Pseudomonas aeruginosa Peptidyl-prolyl cis-trans isomerase (PA3262)

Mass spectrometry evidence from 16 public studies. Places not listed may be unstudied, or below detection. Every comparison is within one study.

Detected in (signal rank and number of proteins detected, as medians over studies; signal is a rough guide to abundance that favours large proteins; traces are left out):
- intracellular in epithelial cells (Pseudomonas aeruginosa with Homo sapiens)  no. 220 of 4200 (1 study)
- cultured cells  no. 210 of 2800 (11 studies, middle half 150 to 320)
- cultured cells (Pseudomonas aeruginosa with Pseudomonas phage phiKZ)  no. 290 of 3000 (2 studies, 210 to 370)
- cultured cells (Pseudomonas aeruginosa with Pseudomonas phage WCHPA-P1)  no. 480 of 3400 (1 study)

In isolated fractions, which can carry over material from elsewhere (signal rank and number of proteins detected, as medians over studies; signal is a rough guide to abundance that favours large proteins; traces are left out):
- cultured cells, membranes  no. 27 of 430 (1 study)
- cultured cells, extracellular vesicles  no. 100 of 1500 (2 studies, 94 to 110)
- cultured cells, soluble fraction  no. 500 of 2200 (1 study)

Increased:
- Pseudomonas aeruginosa clinical isolate LESB58 grown in cation-adjusted Mueller-Hinton broth | carbenicillin (4 h) vs untreated 4 h control | 2.7-fold (n=4)
- Pseudomonas aeruginosa cultured in LB medium to early stationary phase | oxaborole-resistant mutant 5 vs wild type | 1.9-fold (n=4)
- Pseudomonas aeruginosa cultured in LB medium to early stationary phase | oxaborole-resistant mutant 7 vs wild type | 1.8-fold (n=4)
- Pseudomonas aeruginosa cultured in LB medium to early stationary phase | oxaborole-resistant mutant 10 vs wild type | 1.9-fold (n=4)
- Pseudomonas aeruginosa cultured in LB medium to early stationary phase | oxaborole-resistant mutant 11 vs wild type | 2.1-fold (n=4)